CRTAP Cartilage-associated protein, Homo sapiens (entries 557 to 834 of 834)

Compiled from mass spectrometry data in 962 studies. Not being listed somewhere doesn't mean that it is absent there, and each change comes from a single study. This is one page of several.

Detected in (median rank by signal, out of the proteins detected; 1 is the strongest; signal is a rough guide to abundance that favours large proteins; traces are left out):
• CD8+ CAR-T cells | rank 3700 of 6400 (1 study)
• differentiated neural progenitor cells | rank 3500 of 5900 (1 study)
• germinal vesicle oocytes | rank 3600 of 6000 (1 study)
• T-REx-293 cells | rank 3900 of 7100 (2 studies, 3100 to 4700)
• AsPC-1 cells | rank 3800 of 6700 (1 study)
• NCI-H929 cells | rank 4300 of 8500 (1 study)
• SCaBER cells | rank 3500 of 5400 (1 study)
• vertebra bone marrow | rank 3500 of 5400 (1 study)
• Jurkat cells | rank 4100 of 7500 (7 studies, 2400 to 4700)
• testis | rank 3700 of 5700 (1 study)
• intestinal epithelial cell monolayers | rank 3600 of 5500 (1 study)
• K029A cells | rank 4000 of 6600 (1 study)
• SD-1 cells | rank 3700 of 5700 (1 study)
• NCI-H292 cells | rank 3800 of 6000 (1 study)
• SW1463 cells | rank 4600 of 8600 (1 study)
• bronchial epithelial cells | rank 3700 of 5500 (1 study)
• SW620 cells | rank 4100 of 6800 (3 studies, 2900 to 4400)
• 2-cell embryo | rank 3900 of 6100 (1 study)
• pelvis bone marrow | rank 3700 of 5500 (1 study)
• exocrine pancreas | rank 4100 of 6700 (1 study)
• colon cancer cells | rank 4000 of 6100 (1 study)
• adrenal gland | rank 4300 of 6900 (2 studies, 4200 to 4400)
• neurons | rank 4000 of 5800 (1 study)
• VCaP cells | rank 4400 of 7100 (1 study)
• EGI-1 cells | rank 4000 of 5800 (1 study)
• organotypic epidermis | rank 4300 of 6700 (1 study)
• peripheral blood mononuclear cells | rank 4200 of 6300 (1 study)
• patient-derived tumoroids | rank 4400 of 6600 (1 study)
• GP2d cells | rank 4300 of 6200 (1 study)
• prostate cancer organoids | rank 4600 of 7100 (1 study)
• CD34+ hematopoietic stem/progenitor cells | rank 4700 of 7000 (1 study)
• HMy2.C1R cells | rank 5100 of 7700 (1 study)
• SEM cells | rank 5500 of 8100 (1 study)

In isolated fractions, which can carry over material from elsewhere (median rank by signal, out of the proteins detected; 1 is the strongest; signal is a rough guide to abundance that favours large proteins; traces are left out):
• HEK293T cells, REEP5-positive ER membrane vesicles | rank 180 of 3700 (1 study)
• ASC52telo cells, extracellular vesicles | rank 280 of 3700 (1 study)
• glioblastoma cells, mitochondria-associated membranes | rank 440 of 7500 (1 study)
• SH-SY5Y cells, cell surface | rank 270 of 2300 (1 study)
• HEK293T cells, mitochondria | rank 360 of 2900 (1 study)
• fibroblasts, organelles | rank 550 of 6700 (1 study)
• U2OS cells, mitochondrial membranes | rank 420 of 3600 (1 study)
• fibroblasts, organelles (Homo sapiens with Murine respirovirus) | rank 580 of 6700 (1 study)
• fibroblasts, mitochondria-enriched membranes | rank 400 of 3100 (1 study)
• K562 cells, mitochondria soluble fraction | rank 340 of 2200 (1 study)
• foreskin fibroblasts, cytoplasm | rank 580 of 5900 (1 study)
• IMR-90 cells, soluble fraction | rank 640 of 7100 (1 study)
• breast fibroblasts, extracellular vesicles | rank 270 of 1100 (1 study)
• HEK293T cells, SEC61b-positive ER membrane vesicles | rank 330 of 1700 (1 study)
• U2OS cells, mitochondria | rank 380 of 2100 (1 study)
• IMR-90 cells, insoluble fraction | rank 820 of 7300 (1 study)
• engineered vascular tissue, soluble extract | rank 870 of 8100 (1 study)
• engineered vascular tissue, ECM-enriched extract (guanidine) | rank 860 of 7800 (1 study)
• fibroblasts, nucleus | rank 800 of 6600 (1 study)
• neuroblastoma xenograft, plasma membrane | rank 650 of 4300 (1 study)
• fibroblasts, nucleus (Homo sapiens with Murine respirovirus) | rank 830 of 6600 (1 study)
• HEK293T cells, microsomes | rank 820 of 6400 (1 study)
• HEK293 cells, mitochondria | rank 730 of 4800 (4 studies, 440 to 1200)
• RPMI 8226 cells, cell surface | rank 610 of 3400 (1 study)
• U2OS cells, mitochondria-enriched membranes | rank 650 of 3900 (1 study)
• K562 cells, mitochondria insoluble fraction | rank 560 of 2700 (1 study)
• metastatic melanoma tissue, extracellular vesicles | rank 870 of 6000 (1 study)
• adipocytes, mitochondria | rank 500 of 2000 (1 study)
• N/TERT keratinocytes, cell surface | rank 620 of 2800 (1 study)
• SHEP21N cells, membranes | rank 700 of 3200 (1 study)
• HEK293T cells, lysosomes | rank 660 of 2600 (1 study)
• MDA-MB-231 cells, culture medium | rank 700 of 2800 (2 studies, 640 to 750)
• stem cells from human exfoliated deciduous teeth, culture medium | rank 610 of 2100 (1 study)
• HEK293F cells, microsomes | rank 790 of 3500 (1 study)
• NCCIT cells, membranes | rank 810 of 3400 (1 study)
• umbilical vein endothelial cells, mitochondria (Homo sapiens with Acinetobacter baumannii) | rank 700 of 2600 (1 study)
• cancer-associated fibroblasts, culture medium | rank 900 of 4100 (1 study)
• umbilical vein endothelial cells, mitochondria | rank 780 of 2900 (1 study)
• vascular smooth muscle cells, extracellular vesicles | rank 910 of 3900 (1 study)
• retinal pigment epithelium, mitochondria-enriched fraction | rank 1100 of 4100 (1 study)
• lung cancer cell lines, culture medium | rank 1200 of 4100 (1 study)
• PC-3 cells, membranes | rank 1300 of 4600 (1 study)
• foreskin fibroblasts, nucleus | rank 1300 of 4500 (1 study)
• SH-SY5Y cells, plasma membrane | rank 1300 of 4600 (1 study)
• NB-EBC1 cells, plasma membrane | rank 1400 of 5000 (1 study)
• A549 cells, early endosomes (Homo sapiens with Influenza A virus) | rank 1900 of 7400 (1 study)
• A549 cells, late endosomes (Homo sapiens with Influenza A virus) | rank 2100 of 7200 (1 study)

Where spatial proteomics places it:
• endoplasmic reticulum (UniProt gives secreted and extracellular space) | MRC-5 cells, fibroblasts, HFFF2 cells, U2OS cells, liver, HEK293 cells, SGBS adipocytes, THP-1 cells, iNeurons, A549 cells

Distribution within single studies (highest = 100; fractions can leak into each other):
• central nervous system cancer cell lines 100, thyroid cancer cells 81, soft tissue cancer cell lines 80, kidney cancer cell lines 67, down to large intestine cancer cell lines 15
• HBMEC/ciB cells crude membranes 100, hCMEC/D3 cells crude membranes 57, HBMEC/ciB cells plasma membrane 54, hCMEC/D3 cells plasma membrane 34
• BT-549 cells 100, HCC1569 cells 47, HCC1937 cells 40, HCC1954 cells 33, down to SK-BR-3 cells 18
• MDA-MB-157 cells 100, CAL-51 cells 71, HCC38 cells 50, HCC1143 cells 48, down to T47D cells 24
• BT-549 cells 100, MDA-MB-231 cells 83, SUM185PE cells 59, HCC1937 cells 50, down to HCC1599 cells 32
• hepatic stellate cells 100, liver sinusoidal endothelial cells 20, hepatocytes 2, Kupffer cells 1
• foreskin fibroblasts 100, embryoid bodies 53, induced pluripotent stem cells 49
• induced pluripotent stem cells 100, RKO cells 40, HT-29 cells 28
• foreskin fibroblasts 100, embryoid bodies 59, embryonic stem cells 58
• foreskin fibroblasts 100, embryoid bodies 48, embryonic stem cells 47
• THP-1 cells 100, U-937 cells 68, MM6 cells 49, Mono-Mac-6 cells 42, down to SD-1 cells 12
• RPMI-7951 cells 100, SK-MEL-3 cells 50, G-361 cells 37, A375 cells 31, down to SK-MEL-1 cells 11
• KYSE-270 cells 100, TT cells 25, COR-L24 cells 24, SU.86.86 cells 23
• foreskin fibroblasts 100, 2102Ep cells 37, embryonic stem cells 19
• fibroblastic foci 100, mature scar 19, lung alveoli 15
• iPSC-derived endothelial cells 100, HUVEC 75, induced pluripotent stem cells 27
• SK-N-AS cells 100, HEK293T cells 53, CAL-33 cells 45, Jurkat cells 22
• RPE1 cells 100, U2OS cells 93, HEK293T cells 49, HCT116 cells 33
• SNU-387 cells 100, SNU-182 cells 57, PLC/PRF/5 cells 48, HLE cells 40, down to Hep3B cells 7
• LPS141 cells 100, NCI-H1975 cells 80, SK-MEL-2 cells 56, BLM cells 50, down to MCF7 cells 9
• cancer-associated fibroblasts culture medium 100, lung cancer cell lines culture medium 83, colorectal cancer cell lines culture medium 47, pancreatic cancer cell lines culture medium 44
• PANC-1 cells 100, MIA PaCa-2 cells 63, SW1990 cells 36, HPAC cells 27, down to Panc 10.05 cells 5
• GAMG cells 100, HepG2 cells 78, U2OS cells 77, HEK293 cells 60, down to LNCaP cells 6
• SNU-387 cells 100, SNU-182 cells 56, PLC/PRF/5 cells 48, HLE cells 40, down to Hep3B cells 7
• GIN28 cells membranes 100, GIN8 cells membranes 93, GIN31 cells membranes 84, astrocytes membranes 38
• KURAMOCHI cells 100, SK-OV-3 cells 95, OVSAHO cells 65, A2780 cells 57, down to NIH:OVCAR-3 cells 33
• MOLM-16 cells 100, K562 cells 59, NOMO-1 cells 50
• BT-549 cells 100, MDA-MB-231 cells 51, MCF10A cells 40
• fractions of HEK293T cells: REEP5-positive ER membrane vesicles 100, microsomes 17, whole 7
• fractions of HEK293T cells: SEC61b-positive ER membrane vesicles 100, microsomes 20, whole 11
• fractions of MDA-MB-231 cells: motile vesicles 100, large extracellular vesicles 84, blebbisomes 52, small extracellular vesicles 32

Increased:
• human 1BR3-hTERT immortalized fibroblasts; 6 Gy irradiation (48 h) vs untreated, in PBRM1 knockout cells: 1.4× (n=2)
• human A549 cells; NS1 G184R vs NS1 G184 virus (dsRNA-binding mutant, F103/M106 background): 1.6× (n=6)
• human A549 lung carcinoma cells; PRDX6 knockdown vs control siRNA, both with 4 Gy ionizing radiation: 1.6× (n=3)
• human A673 Ewing sarcoma cells with doxycycline-inducible EWSR1-FLI1 shRNA; doxycycline-induced EWSR1-FLI1 knockdown vs untreated: 1.6× (n=3)
• adrenal gland tissue from children; adrenocortical tumour vs normal adrenal tissue: 1.5× (n=32)
• human ASC/TERT1 adipose-derived mesenchymal stem cells carrying an empty vector; osteogenic induction for 14 days vs growth medium (day 0), mock control cells: 1.9× (n=3)
• primary B cells isolated from human peripheral blood and cultured; EBV infection (2 days) vs uninfected: 1.5× (n=3)
• primary B cells isolated from human peripheral blood and cultured; EBV infection (4 days) vs uninfected: 2.9× (n=3)
• primary B cells isolated from human peripheral blood and cultured; EBV infection (7 days) vs uninfected: 3.3× (n=3)
• primary B cells isolated from human peripheral blood and cultured; EBV infection (14 days) vs uninfected: 3.8× (n=3)
• primary B cells isolated from human peripheral blood and cultured; EBV infection (28 days) vs uninfected: 3.7× (n=3)
• human bone marrow-derived mesenchymal stromal cells expanded in culture; adipogenic differentiation (14 days) vs undifferentiated: 1.6× (n=5)
• surgically resected breast tissue from patients with triple-negative breast cancer; triple-negative breast tumor vs matched adjacent non-tumor tissue: 2.7× (n=9)
• human BT-549 breast cancer cells vs human MCF-10A breast epithelial cells; BT-549 triple-negative breast cancer cells vs non-tumorigenic MCF-10A cells: 2.5× (n=9)
• brain microvessels isolated from post-mortem human cortex; development group (neonates and infants) vs children and adults: 5.1× (n=10)
• formalin-fixed paraffin-embedded tissue from colorectal cancer patients; primary colorectal cancer tumour vs normal colon tissue: 1.6× (n=16)
• colorectal carcinoma tissue vs colorectal adenoma tissue; colorectal cancer vs adenoma: 3.2× (n=30)
• cultured human cells; STM METTL3 inhibitor vs DMSO: 1.6× (n=4)
• human EW-1 Ewing sarcoma cells with doxycycline-inducible EWSR1-FLI1 shRNA; doxycycline-induced EWSR1-FLI1 knockdown vs untreated: 1.6× (n=3)
• human HAP1 cells; USP18 knockout vs wild type, both treated with IFN: 2.2× (n=3)
• human HAP1 cells; IFNα2a vs untreated, in USP18 knockout: 1.7× (n=3)
• human HCC827 lung adenocarcinoma cells; gefitinib-resistant HCC827/GR vs parental HCC827: 3.5× (n=3)
• human HEK293 cells; ATP5F1B knockout vs wild type: 1.6× (n=3)
• human HEK293T cells; MG132 vs DMSO in cysteine-free medium: 1.7× (n=4)
• day-12 induced neurons derived from human H9 embryonic stem cells; FAM134A/B/C, TEX264 and CCPG1 quintuple knockout vs wild type: 1.5× (n=3)
• day-12 induced neurons derived from human H9 embryonic stem cells; ATG12 knockout vs wild type: 1.4× (n=3)
• human H9 embryonic stem cell-derived induced neurons at day 20 of differentiation; ATG12 knockout vs wild type: 1.5× (n=4)
• laser-microdissected inner epidermis (excluding stratum corneum) of human skin biopsies; lesional vs non-lesional skin of psoriasis patients: 1.7× (n=8)
• human iPSC-derived endothelial cells vs human induced pluripotent stem cells; iPSC-derived endothelial cells (day 21) vs undifferentiated iPSCs: 3.1× (n=3)
• human Ff-I01 iPSCs differentiated into hepatocyte-like cells in 2D culture; day 4 of differentiation vs day 0 iPSCs: 2.2× (n=2)
• human Ff-I01 iPSCs differentiated into hepatocyte-like cells in 2D culture; day 7 of differentiation vs day 0 iPSCs: 2.2× (n=3)
• human Ff-I01 iPSCs differentiated into hepatocyte-like cells in 2D culture; day 9 of differentiation vs day 0 iPSCs: 2× (n=3)
• human Ff-I01 iPSCs differentiated into hepatocyte-like cells in 2D culture; day 11 of differentiation vs day 0 iPSCs: 2× (n=3); this study has 3 more such comparisons
• human K029A melanoma cells; chronic BRAF-inhibitor resistant vs parental, both DMSO-treated: 1.5× (n=3)
• kidney organoids differentiated from human induced pluripotent stem cells; day 34 vs day 22 of differentiation: 1.7× (n=3)
• liver tissue from patients with hepatocellular carcinoma; hepatocellular carcinoma tumor vs adjacent non-tumor tissue: 2.9× (n=124)
• liver tissue of hepatocellular carcinoma patients; hepatocellular carcinoma tumor vs matched adjacent non-tumor tissue: 2.7× (n=8)
• lung tissue of non-small cell lung cancer patients; lung tumor vs normal tumor-adjacent tissue: 2.3× (n=25)
• primary non-small cell lung tumours from patients; squamous cell carcinoma vs adenocarcinoma: 2.4× (n=24)
• conditioned medium of human LX-2 hepatic stellate cell line; TGF-β1 vs untreated: 1.6× (n=4)
• human MCF10A cells; TGF-β1 (10 days) vs untreated: 1.9× (n=2)
• mitochondria isolated from human MCF-7 cells; ruxolitinib vs untreated, both in hypoxia (1% O2): 7.4×
• human MDA-MB-231 breast cancer cells; palbociclib (7 days) vs DMSO, in serum-containing medium: 1.3× (n=2)
• human MDA-MB-231 breast cancer cells; palbociclib (7 days) vs DMSO, serum-free medium for the last 24 h: 1.4× (n=3)
• human MDA-MB-231 breast cancer cells; actinomycin D (18 h) vs untreated: 1.7× (n=5)
• hSYN1::dTomato-positive cells FACS-sorted from telencephalic organoids grown from human H9 dual reporter stem cells; day 120 vs day 40 in hSYN1::dTomato+ neurons: 1.6× (n=3)
• formalin-fixed paraffin-embedded pancreas tissue from people; pancreatic ductal adenocarcinoma vs normal: quantified only in ductal adenocarcinoma (n=9)
• human PC3 prostate cancer cells vs human RWPE-1 benign prostate epithelial cells; PC3 prostate cancer cells vs benign RWPE-1 cells, both in MEM: 4.8× (n=3)
• laser-microdissected cells from formalin-fixed prostate tissue of a patient with signet ring cell carcinoma; signet ring carcinoma cells vs non-cancerous epithelial cells: 2× (n=3)
• human SH-SY5Y neuroblastoma cells; retinoic acid in 10% FBS for 6 days vs undifferentiated: 1.6× (n=3)
• human SH-SY5Y neuroblastoma cells; retinoic acid then retinoic acid plus TPA in 10% FBS for 6 days vs undifferentiated: 1.8× (n=3)
• human SH-SY5Y neuroblastoma cells; retinoic acid then retinoic acid plus TPA in 3% FBS for 6 days vs undifferentiated: 1.5× (n=3)
• full-thickness skin biopsies from leg wounds of healthy older adults; 2 days after wounding vs 1 day after wounding: 1.4× (n=14)
• full-thickness skin biopsies from leg wounds of healthy older adults; 7 days after wounding vs 1 day after wounding: 1.5× (n=14)
• patient-derived SU-DIPGXIII diffuse midline glioma cells; FB23-2 (8 µM, 24 h) vs DMSO: 1.5× (n=3)
• PMA-differentiated human THP-1 macrophages; MVA infection (12 h) vs mock-infected (12 h): 1.5× (n=2)
• PMA-differentiated human THP-1 macrophages; MVA infection with cytosine arabinoside (12 h) vs mock-infected (12 h): 1.4× (n=2)

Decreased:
• human acute myeloid leukaemia cells; TGS1 knockdown vs control shRNA: 1.7× (n=3)
• human BxPC-3 pancreatic ductal adenocarcinoma cells; RS-35d (20 µM, 24 h) vs DMSO vehicle: quantified only in Control (n=3)
• engineered cardiac microtissues from human embryonic stem cell-derived cardiomyocytes and fibroblasts; hESC-macrophage engraftment vs no macrophages, day 3: 1.6× (n=7)
• human cerebral organoids derived from stem cells; day 43 vs day 0 of differentiation: 1.6× (n=4)
• human cerebral organoids derived from stem cells; day 70 vs day 0 of differentiation: 1.9× (n=4)
• human cerebral organoids derived from stem cells; day 120 vs day 0 of differentiation: 2.1× (n=4)
• differentiated epithelial cells of human colon organoids grown in vitro vs stem cells of human colon organoids grown in vitro; differentiated cells vs stem cells: 1.7× (n=3)
• cultured human cells (FamC set); Torin vs DMSO: 1.4× (n=4)
• human neural stem cells differentiated in culture for 14 days vs human neural stem cells in culture; 14 days of differentiation (PBS) vs undifferentiated: 2.3× (n=3)
• human neocortex-derived neuroepithelial stem cell cultures; 30 days of differentiation vs undifferentiated stem cells: 3.9× (n=3)
• human neocortex-derived neuroepithelial stem cell cultures; 60 days of differentiation vs undifferentiated stem cells: 3.2× (n=3)
• human neocortex-derived neuroepithelial stem cell cultures; 90 days of differentiation vs undifferentiated stem cells: 5.8× (n=3)
• human neocortex-derived neuroepithelial stem cell cultures; 120 days of differentiation vs undifferentiated stem cells: 2.2× (n=2)
• adipocytes differentiated in culture from stromal vascular fraction cells of human subcutaneous adipose tissue; rosiglitazone vs solvent control: 1.5× (n=7)
• FACS-sorted erythroid cells from in vitro differentiation of human CD34+ hematopoietic stem and progenitor cells; orthochromatic stage vs polychromatophilic stage: 2× (n=4)
• human HEK293 wild-type cells; hypoxia (1% O2, 1 week) vs normoxia (21% O2): 1.5× (n=3)
• human HEK293T cells; chronic heat stress 39 °C for 1 day vs 37 °C, wild type: 1.7× (n=3)
• extracellular vesicles from human HEK-293T cells; TSPAN2 overexpression vs CD63 overexpression: 1.5× (n=3)
• human induced pluripotent stem cells undergoing hepatogenic differentiation; day 12 of HC3X differentiation vs day 0 undifferentiated: 1.7× (n=4)
• human induced pluripotent stem cells undergoing hepatogenic differentiation; day 20 of HC3X differentiation vs day 0 undifferentiated: 2.1× (n=4)
• hepatic progenitor cells (day 9 of differentiation) derived from human embryonic stem cells; HNF4A DNA-binding domain deletion vs wild type, at day 9: 1.5× (n=4)
• immature hepatocytes (day 16 of differentiation) derived from human embryonic stem cells; HNF4A DNA-binding domain deletion vs wild type, at day 16: 1.9× (n=4)
• human hiPSC-derived Ngn2-induced neurons vs human hiPSCs; Ngn2-induced neurons (18 days) vs hiPSCs: 2.9× (n=2)
• H9 human embryonic stem cells differentiating into induced neurons by NGN2 induction; day 1 vs day 0 of neuronal differentiation: 1.4× (n=2)
• H9 human embryonic stem cells differentiating into induced neurons by NGN2 induction; day 4 vs day 0 of neuronal differentiation: 1.4× (n=2)
• H9 human embryonic stem cells differentiating into induced neurons by NGN2 induction; day 6 vs day 0 of neuronal differentiation: 1.7× (n=2)
• H9 human embryonic stem cells differentiating into induced neurons by NGN2 induction; day 8 vs day 0 of neuronal differentiation: 1.8× (n=2); this study has 2 more such comparisons
• human iPSC-derived NGN2-induced glial-free excitatory neurons (igNeurons) differentiated from iPSCs; 9 days of differentiation vs undifferentiated iPSCs: 2.7× (n=3)
• human iPSC-derived NGN2-induced glial-free excitatory neurons (igNeurons) differentiated from iPSCs; day 40 neurons vs undifferentiated iPSCs: quantified only in iPSC day 0 (n=3)
• human iPSC-derived cells carrying doxycycline-inducible NGN2, cultured feeder-free; day 7 of neuronal induction vs undifferentiated iPSCs: 3.1× (n=3)
• human iPSC-derived cells carrying doxycycline-inducible NGN2, cultured feeder-free; day 14 of neuronal induction vs undifferentiated iPSCs: 3× (n=3)
• human induced pluripotent stem cells 201B7 vs human dermal fibroblasts HDF1388 in culture; iPSC 201B7 vs parental dermal fibroblasts: 3.5× (n=3)
• human iPSC-derived cardiomyocytes; day 60 vs day 5 of maturation, wild type: 2.2× (n=3)
• macrophages differentiated from human induced pluripotent stem cells; IFNγ plus LPS vs IL-4 (48 h): 1.6× (n=3)
• human KOLF2.1J iPSCs differentiated into neurons in culture; day 7 of neuronal differentiation vs undifferentiated iPSCs: 3.7× (n=5)
• human KOLF2.1J iPSCs differentiated into neurons in culture; day 10 of neuronal differentiation vs undifferentiated iPSCs: 8× (n=5)
• human KOLF2.1J iPSCs differentiated into neurons in culture; day 14 of neuronal differentiation vs undifferentiated iPSCs: 12× (n=5)
• human KOLF2.1J iPSCs differentiated into neurons in culture; day 21 of neuronal differentiation vs undifferentiated iPSCs: 6.7× (n=5)
• human jejunal enteroids derived from adult stem cells; basal-out suspension culture vs Matrigel culture, both in differentiation medium for 6 days: 12× (n=4)
• human jejunal enteroids derived from adult stem cells; apical-out suspension culture vs Matrigel culture, both in differentiation medium for 6 days: 19× (n=4)
• immortalized human KM155C25 skeletal muscle satellite cells; differentiation day 1 (24 h) vs proliferating myoblasts (day -1): 1.3× (n=3)
• immortalized human KM155C25 skeletal muscle satellite cells; differentiation day 2 (48 h) vs proliferating myoblasts (day -1): 1.3× (n=3)
• immortalized human KM155C25 skeletal muscle satellite cells; differentiation day 3 (72 h) vs proliferating myoblasts (day -1): 1.7× (n=3)
• immortalized human KM155C25 skeletal muscle satellite cells; differentiation day 4 (96 h) vs proliferating myoblasts (day -1): 1.7× (n=3)
• human LUHMES cells differentiated towards neurons in culture; day 15 of differentiation vs day 0, wild type: 1.7× (n=3)
• formalin-fixed paraffin-embedded non-small cell lung cancer tissue; lung adenocarcinoma vs squamous cell carcinoma: 1.8× (n=14)
• human MDA-MB-231 triple-negative breast cancer cells; radioresistant vs parental (radiosensitive): 1.6× (n=3)
• 3D neural stem cell spheroids derived from human SBAD2 iPSCs by neural induction vs human SBAD2 induced pluripotent stem cells; day 21 neural stem cells vs day 0 iPSCs: 1.5× (n=5)
• human PANC-1 pancreatic cancer cells; P3H1 siRNA vs control siRNA: 1.8× (n=3)
• pancreatic cells differentiated in vitro from human embryonic stem cell line HUES8; day 59 duct-like organoids vs day 13 pancreatic progenitors: 1.3× (n=3)
• human PC-3 prostate cancer cells; long-term zinc treatment vs untreated: 2.4× (n=3)
• human ReNcell neural stem cells differentiated into neurons; day 3 vs day 0 of neuronal induction, 2D culture: 1.4× (n=2)
• human ReNcell neural stem cells differentiated into neurons; day 8 vs day 0 of neuronal induction, 2D culture: 1.6× (n=2)
• human ReNcell neural stem cells differentiated into neurons; day 18 vs day 0 of neuronal induction, 2D culture: 1.5× (n=2)
• human RPE1 cells arrested in G1 with palbociclib; enlarged cells vs contact-inhibited cells, both in palbociclib for 6 days: 1.7× (n=3)
• in vitro differentiated human SGBS adipocytes; 10 µM TBBPA vs DMSO (8 days): 1.5× (n=4)
• human SH-SY5Y neuroblastoma cells; differentiated vs undifferentiated, wild type: 1.6× (n=3)
• sonicate fluid from arthroplasty components removed at revision surgery from people; periprosthetic joint infection vs non-infectious arthroplasty failure: 1.8× (n=24)

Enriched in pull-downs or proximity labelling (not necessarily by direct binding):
• anti-FLAG pull-downs from human cells expressing FLAG-tagged constructs; RP11-433J24.5 microprotein pull-down vs FLAG control: quantified only in RP11-433J24.5 bait (n=3)
• RHBDL4 substrate-trap pull-downs from human cells; RHBDL4 Dap trap vs catalytically dead Ala RHBDL4: quantified only in Dap trap (n=3)
• co-immunoprecipitates from transfected human cells; IL-23alpha co-IP vs empty vector, both UV-irradiated: quantified only in IL-23alpha wt UV (n=3)
• GFP-Trap pull-downs from human HEK-293 T-REx Flp-In cells; GFP-METTL9 pull-down vs GFP alone: quantified only in GFP-METTL9 (n=3)
• antibody-guided proximity-labeling pull-downs from human HEK293T cells; anti-SSBP1 antibody vs control IgG: quantified only in SSBP1 antibody (n=3)
• antibody-guided proximity-labeling pull-downs from human HEK293T cells; anti-TOMM20 antibody vs control IgG: 19× (n=3)
• streptavidin pull-downs of biotinylated proteins from human HEK293T cells transiently expressing APEX2 fusion proteins; GPER1-APEX2 proximity labelling vs APEX2-NES control: 18× (n=3)
• streptavidin pull-downs of biotinylated proteins from human HEK293T cells transiently expressing APEX2 fusion proteins; GPER1-APEX2 with estradiol vs APEX2-NES control: 18× (n=3)
• anti-myc pull-downs from human HEK293T cells; EMC1-myc (Bpa variants) pull-down vs empty vector control: 2.7× (n=4)
• human HEK293T cells expressing EMC3-mScarlet epitope-tag constructs; ER-tag anti-HA IP vs control-tag IP: 130× (n=3)
• anti-FLAG pull-downs from human Huh7 cells; ATG7(2) pull-down vs uninduced control pull-down: 2.4× (n=3)
• immunoprecipitates from iPSC-derived human neural stem cells (day 15); PRPF6 pull-down vs no-antibody control: quantified only in PRPF6 IP (n=4)
• streptavidin pull-downs from human U2OS Flp-In T-REx cells expressing TurboID fusions, induced with tetracycline for 24 h; TurboID-Δ133p53β pull-down vs TurboID alone: quantified only in Δ133p53β (n=3)

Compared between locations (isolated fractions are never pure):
• Homo sapiens; embryonal carcinoma cells vs foreskin fibroblasts: 2.5× lower (n=3)
• archival FFPE triple-negative breast cancer tissue, laser-microdissected cellular neighborhoods; immune-enriched vs tumor-enriched cellular neighborhood: 1.7× lower (n=4)
• Homo sapiens culture medium; CAF secretome vs colorectal cancer cell secretome: 2× higher (n=9)
• Homo sapiens; cancer-associated fibroblasts vs cancer cell lines: 6.1× higher (n=3)
• cortical brain tissue of healthy adult humans; isolated cerebral vessels vs bulk cortical tissue: 8× higher (n=4)
• Homo sapiens; cultured fibroblasts vs cultured keratinocytes: 5.7× higher (n=5)
• Homo sapiens; embryonic stem cells vs foreskin fibroblasts: 5.2× lower (n=3)
• Homo sapiens; fibroblasts vs embryonic stem cells: 3.6× higher (n=3)
• Homo sapiens; fibroblastic focus vs adjacent alveoli: 6.5× higher (n=6)
• Homo sapiens; fibroblasts vs iPSCs: 2× higher (n=3)
• Homo sapiens; foreskin fibroblasts vs H9 embryonic stem cells: 1.7× higher (n=3)
• Homo sapiens; foreskin fibroblasts vs HS980 embryonic stem cells: 2.1× higher (n=3)
• Homo sapiens foreskin fibroblasts; nuclear vs cytoplasmic fraction, mock-infected: 2× lower (n=3)
• Homo sapiens HBMEC/ciB cells; plasma membrane vs crude membrane in HBMEC/ciB cells: 1.9× lower (n=3)
• Homo sapiens; immortalized HCMEC/D3 cells vs primary HBMVEC: 2.1× lower (n=3)
• human HEK293T cells expressing cleavable epitope-tagged REEP5; microsomes vs cell lysate: 2.4× higher (n=3)
• human HEK293T cells expressing cleavable epitope-tagged SEC61b; microsomes vs cell lysate: 1.7× higher (n=3)
• Homo sapiens; hepatic stellate cells vs hepatocytes: 66× higher (n=3)
• Homo sapiens; HLE cells vs PH5CH hepatocytes: 1.7× higher (n=3)
• Homo sapiens; HT-29 cells vs iPSCs: 3.5× lower (n=3)
• Homo sapiens; HUVECs vs iPSCs: 2.4× higher (n=3)
• Homo sapiens; KURAMOCHI vs NIHOVCAR3 cells: 3× higher (n=6)
• Homo sapiens; KURAMOCHI vs CAOV3 cells: 2.6× higher (n=6)
• Homo sapiens; liver sinusoidal endothelial cells vs hepatocytes: 13× higher (n=3)
• extracellular vesicles from human MDA-MB-231 breast cancer cells; MoVes vs small EVs: 3.2× higher (n=3)
• human neural stem cells; nucleus vs cytosol: 1.7× higher (n=4)
• Homo sapiens; hSYN1::dTomato+ neurons vs SOX2::EGFP+ progenitors at day 40: 2.5× lower (n=3)
• Homo sapiens; hSYN1::dTomato+ neurons vs SOX2::EGFP+ progenitors at day 60: 2.1× lower (n=3)
• Homo sapiens; hSYN1::dTomato+ neurons vs SOX2::EGFP+ progenitors at day 90: 2× lower (n=3)
• Homo sapiens; islets vs exocrine tissue, non-pregnant: 1.7× higher (n=6)
• Homo sapiens; stroma vs tumor epithelium: 3.5× higher (n=15)
• Homo sapiens; PC3 vs 22RV1 cells, both vehicle controls in full medium: 10× higher (n=2)
• Homo sapiens; RKO cells vs iPSCs: 2.5× lower (n=3)
• Homo sapiens; SCC-25 cells vs HSC-6 cells: 5.5× higher (n=3)
• Homo sapiens; skull vs pelvis: 1.7× higher (n=15)
• Homo sapiens; skull vs vertebra: 1.6× higher (n=15)
• Homo sapiens; fibroblast-like synoviocytes vs mesenchymal stromal cells: 1.9× lower (n=5)
• Homo sapiens trophectoderm stem cells; extracellular vesicles vs whole cell lysate: 2× lower (n=6)